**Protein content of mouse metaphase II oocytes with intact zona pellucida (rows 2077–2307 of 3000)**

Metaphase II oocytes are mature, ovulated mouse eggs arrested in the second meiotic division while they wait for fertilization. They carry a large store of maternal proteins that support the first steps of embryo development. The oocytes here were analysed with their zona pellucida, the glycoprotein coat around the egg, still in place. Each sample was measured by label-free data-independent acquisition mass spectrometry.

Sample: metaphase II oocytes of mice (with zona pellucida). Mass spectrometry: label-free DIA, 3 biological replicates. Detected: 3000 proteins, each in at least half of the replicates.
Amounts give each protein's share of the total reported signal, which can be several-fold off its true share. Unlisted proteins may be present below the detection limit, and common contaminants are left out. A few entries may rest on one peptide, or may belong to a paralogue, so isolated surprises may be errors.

| rank | gene name | abundance (ppm) | detected in |
| --- | --- | --- | --- |
| 2077 | Tsfm | 37 | 3/3 |
| 2078 | Paip1 | 37 | 3/3 |
| 2079 | Parp1 | 37 | 3/3 |
| 2080 | Hacd3 | 37 | 3/3 |
| 2081 | Cers2 | 37 | 3/3 |
| 2082 | Slc39a10 | 37 | 3/3 |
| 2083 | Ngef | 37 | 3/3 |
| 2084 | Hnrnpd | 37 | 3/3 |
| 2085 | Brox | 37 | 3/3 |
| 2086 | Mia3 | 37 | 3/3 |
| 2087 | Ubr3 | 37 | 3/3 |
| 2088 | Aida | 37 | 3/3 |
| 2089 | Nptn | 37 | 3/3 |
| 2090 | Mat1a | 37 | 3/3 |
| 2091 | Nubpl | 37 | 3/3 |
| 2092 | Rheb | 37 | 3/3 |
| 2093 | Syap1 | 37 | 3/3 |
| 2094 | Pnpt1 | 36 | 3/3 |
| 2095 | Acaa1a | 36 | 3/3 |
| 2096 | Eif3h | 36 | 3/3 |
| 2097 | Iscu | 36 | 3/3 |
| 2098 | Nsmce3 | 36 | 3/3 |
| 2099 | Stx8 | 36 | 3/3 |
| 2100 | Cdc73 | 36 | 3/3 |
| 2101 | Cpsf2 | 36 | 3/3 |
| 2102 | Washc2 | 36 | 3/3 |
| 2103 | Pcm1 | 36 | 3/3 |
| 2104 | Ndfip2 | 36 | 3/3 |
| 2105 | Rfc3 | 36 | 3/3 |
| 2106 | Atox1 | 36 | 3/3 |
| 2107 | Mllt10 | 36 | 3/3 |
| 2108 | Tfe3 | 36 | 3/3 |
| 2109 | Pcbd2 | 36 | 3/3 |
| 2110 | Hnrnpab | 36 | 3/3 |
| 2111 | Rnmt | 36 | 3/3 |
| 2112 | Rpl32 | 36 | 3/3 |
| 2113 | Tenm4 | 36 | 3/3 |
| 2114 | Tp53bp1 | 36 | 3/3 |
| 2115 | Dipk2a | 36 | 3/3 |
| 2116 | Fn3krp | 36 | 3/3 |
| 2117 | Nup43 | 36 | 3/3 |
| 2118 | Ptpa | 35 | 3/3 |
| 2119 | Pard3b | 35 | 3/3 |
| 2120 | Pnp | 35 | 3/3 |
| 2121 | Acaa2 | 35 | 3/3 |
| 2122 | Coq9 | 35 | 3/3 |
| 2123 | Cdipt | 35 | 3/3 |
| 2124 | Fars2 | 35 | 3/3 |
| 2125 | Ccs | 35 | 3/3 |
| 2126 | Fbp2 | 35 | 3/3 |
| 2127 | Aplf | 35 | 3/3 |
| 2128 | Slc15a4 | 35 | 3/3 |
| 2129 | Lzic | 35 | 3/3 |
| 2130 | Ireb2 | 35 | 3/3 |
| 2131 | Dock9 | 35 | 3/3 |
| 2132 | Srpk1 | 35 | 3/3 |
| 2133 | Cul4a | 35 | 3/3 |
| 2134 | Epsti1 | 35 | 3/3 |
| 2135 | Tnni2 | 35 | 3/3 |
| 2136 | Cutc | 35 | 3/3 |
| 2137 | Wdr20 | 35 | 3/3 |
| 2138 | Golt1b | 35 | 3/3 |
| 2139 | Stt3a | 35 | 3/3 |
| 2140 | Nck1 | 35 | 3/3 |
| 2141 | Rwdd1 | 34 | 3/3 |
| 2142 | Hdhd5 | 34 | 3/3 |
| 2143 | Syncrip | 34 | 3/3 |
| 2144 | Upf3b | 34 | 3/3 |
| 2145 | Lgals3 | 34 | 3/3 |
| 2146 | Nsdhl | 34 | 3/3 |
| 2147 | Afap1l2 | 34 | 3/3 |
| 2148 | Nhlrc2 | 34 | 3/3 |
| 2149 | Cyrib | 34 | 3/3 |
| 2150 | Pet117 | 34 | 3/3 |
| 2151 | Sdcbp | 34 | 3/3 |
| 2152 | Rnf170 | 34 | 3/3 |
| 2153 | Scamp4 | 34 | 3/3 |
| 2154 | Cars2 | 34 | 3/3 |
| 2155 | Mthfsl | 34 | 3/3 |
| 2156 | Map4k5 | 34 | 3/3 |
| 2157 | Nup58 | 34 | 3/3 |
| 2158 | Guk1 | 34 | 3/3 |
| 2159 | Zwilch | 34 | 3/3 |
| 2160 | Ndufa12 | 34 | 3/3 |
| 2161 | Rnf25 | 33 | 3/3 |
| 2162 | Sf3b1 | 33 | 3/3 |
| 2163 | Spag7 | 33 | 3/3 |
| 2164 | Gart | 33 | 3/3 |
| 2165 | Nudt8 | 33 | 3/3 |
| 2166 | Dcxr | 33 | 3/3 |
| 2167 | Babam1 | 33 | 3/3 |
| 2168 | Mmgt1 | 33 | 3/3 |
| 2169 | Cul3 | 33 | 3/3 |
| 2170 | Fnta | 33 | 3/3 |
| 2171 | Hnrnpl | 33 | 3/3 |
| 2172 | Flad1 | 33 | 3/3 |
| 2173 | Becn1 | 33 | 3/3 |
| 2174 | Txlna | 33 | 3/3 |
| 2175 | Spcs1 | 33 | 3/3 |
| 2176 | Kif11 | 33 | 3/3 |
| 2177 | Gatad2b | 33 | 3/3 |
| 2178 | Faf1 | 33 | 3/3 |
| 2179 | Rsl1d1 | 33 | 3/3 |
| 2180 | Cnot2 | 33 | 3/3 |
| 2181 | Smarca5 | 33 | 3/3 |
| 2182 | Polr2c | 32 | 3/3 |
| 2183 | Bspry | 32 | 3/3 |
| 2184 | Fbxw9 | 32 | 3/3 |
| 2185 | Ddx42 | 32 | 3/3 |
| 2186 | Reep6 | 32 | 3/3 |
| 2187 | Rdh14 | 32 | 3/3 |
| 2188 | Rfc4 | 32 | 3/3 |
| 2189 | Tmed7 | 32 | 3/3 |
| 2190 | Ttk | 32 | 3/3 |
| 2191 | Ndufs8 | 32 | 3/3 |
| 2192 | Ttc33 | 32 | 3/3 |
| 2193 | Myef2 | 32 | 3/3 |
| 2194 | Mgp | 32 | 3/3 |
| 2195 | Mcat | 32 | 3/3 |
| 2196 | Pramel32 | 32 | 3/3 |
| 2197 | Trappc1 | 32 | 3/3 |
| 2198 | Carm1 | 32 | 3/3 |
| 2199 | Arfgap3 | 32 | 3/3 |
| 2200 | Pigk | 32 | 3/3 |
| 2201 | Vdac1 | 32 | 3/3 |
| 2202 | Nuf2 | 32 | 3/3 |
| 2203 | Zfp957 | 32 | 3/3 |
| 2204 | Ubl7 | 32 | 3/3 |
| 2205 | Optn | 32 | 3/3 |
| 2206 | Lrrc57 | 32 | 3/3 |
| 2207 | Natd1 | 32 | 3/3 |
| 2208 | Gapvd1 | 32 | 3/3 |
| 2209 | Mrtfb | 31 | 3/3 |
| 2210 | Aldh3a2 | 31 | 3/3 |
| 2211 | Rnf2 | 31 | 3/3 |
| 2212 | Drg1 | 31 | 3/3 |
| 2213 | Otulin | 31 | 3/3 |
| 2214 | Rpap3 | 31 | 3/3 |
| 2215 | Gga3 | 31 | 3/3 |
| 2216 | Emc2 | 31 | 3/3 |
| 2217 | Smn1 | 31 | 3/3 |
| 2218 | Sbf1 | 31 | 3/3 |
| 2219 | Msh6 | 31 | 3/3 |
| 2220 | Herc4 | 31 | 3/3 |
| 2221 | Tiprl | 31 | 3/3 |
| 2222 | Acbd5 | 31 | 3/3 |
| 2223 | Kif20b | 31 | 3/3 |
| 2224 | Sfxn5 | 30 | 3/3 |
| 2225 | Larp4 | 30 | 3/3 |
| 2226 | Npm1 | 30 | 3/3 |
| 2227 | Tsg101 | 30 | 3/3 |
| 2228 | Lclat1 | 30 | 3/3 |
| 2229 | Thumpd3 | 30 | 3/3 |
| 2230 | Rchy1 | 30 | 3/3 |
| 2231 | Ndrg4 | 30 | 3/3 |
| 2232 | Igf2r | 30 | 3/3 |
| 2233 | Srsf9 | 30 | 3/3 |
| 2234 | Edf1 | 30 | 3/3 |
| 2235 | Tdrd7 | 30 | 3/3 |
| 2236 | Isoc2a | 30 | 3/3 |
| 2237 | Safb | 30 | 3/3 |
| 2238 | Rgs10 | 30 | 3/3 |
| 2239 | Adss1 | 30 | 3/3 |
| 2240 | Cox6a1 | 30 | 3/3 |
| 2241 | Uxs1 | 30 | 3/3 |
| 2242 | Napg | 30 | 3/3 |
| 2243 | Klhl18 | 29 | 3/3 |
| 2244 | Fig4 | 29 | 3/3 |
| 2245 | Rsc1a1 | 29 | 3/3 |
| 2246 | Inppl1 | 29 | 3/3 |
| 2247 | Pstpip1 | 29 | 3/3 |
| 2248 | Smarca2 | 29 | 3/3 |
| 2249 | Fbxo22 | 29 | 3/3 |
| 2250 | AU015836 | 29 | 3/3 |
| 2251 | Ndc80 | 29 | 3/3 |
| 2252 | Elac2 | 29 | 3/3 |
| 2253 | Rabac1 | 29 | 3/3 |
| 2254 | Arfip1 | 29 | 3/3 |
| 2255 | Pals2 | 29 | 3/3 |
| 2256 | Pphln1-ps1 | 29 | 3/3 |
| 2257 | Nemf | 29 | 3/3 |
| 2258 | Sec23ip | 29 | 3/3 |
| 2259 | Mpc2 | 29 | 3/3 |
| 2260 | Wdr18 | 29 | 3/3 |
| 2261 | Gpx3 | 29 | 3/3 |
| 2262 | Gnrh1 | 29 | 3/3 |
| 2263 | Bzw1 | 29 | 3/3 |
| 2264 | Ccdc90b | 29 | 3/3 |
| 2265 | Ppfibp2 | 29 | 3/3 |
| 2266 | Morf4l2 | 29 | 3/3 |
| 2267 | Mthfd2 | 29 | 3/3 |
| 2268 | Pabpn1 | 28 | 3/3 |
| 2269 | Mink1 | 28 | 3/3 |
| 2270 | Usp47 | 28 | 3/3 |
| 2271 | Dcaf1 | 28 | 3/3 |
| 2272 | Nagk | 28 | 3/3 |
| 2273 | Abi1 | 28 | 3/3 |
| 2274 | Ahcyl1 | 28 | 3/3 |
| 2275 | Bcl2l13 | 28 | 3/3 |
| 2276 | Atp8a1 | 28 | 3/3 |
| 2277 | Htt | 28 | 3/3 |
| 2278 | Gss | 28 | 3/3 |
| 2279 | Slc16a1 | 28 | 3/3 |
| 2280 | Tmem63b | 28 | 3/3 |
| 2281 | Inpp5k | 28 | 3/3 |
| 2282 | Diablo | 28 | 3/3 |
| 2283 | Arhgef6/Arhgef7 | 28 | 3/3 |
| 2284 | Htra3 | 28 | 3/3 |
| 2285 | Api5 | 28 | 3/3 |
| 2286 | Haus8 | 28 | 3/3 |
| 2287 | Snrpe | 28 | 3/3 |
| 2288 | Lmnb2 | 28 | 3/3 |
| 2289 | Stx2 | 28 | 3/3 |
| 2290 | Sdcbp2 | 28 | 3/3 |
| 2291 | Hdac2 | 28 | 3/3 |
| 2292 | Sun1 | 28 | 3/3 |
| 2293 | Rmdn1 | 28 | 3/3 |
| 2294 | Plec | 28 | 3/3 |
| 2295 | Smu1 | 28 | 3/3 |
| 2296 | Pfkp | 28 | 3/3 |
| 2297 | Akr1c19 | 28 | 3/3 |
| 2298 | Tmem9 | 28 | 3/3 |
| 2299 | Npc1 | 28 | 3/3 |
| 2300 | RtcA | 28 | 3/3 |
| 2301 | Got1 | 27 | 3/3 |
| 2302 | Hnrnph3 | 27 | 3/3 |
| 2303 | Erich5 | 27 | 3/3 |
| 2304 | Mydgf | 27 | 3/3 |
| 2305 | Crip2 | 27 | 3/3 |
| 2306 | Surf1 | 27 | 3/3 |
| 2307 | Smarce1 | 27 | 2/3 |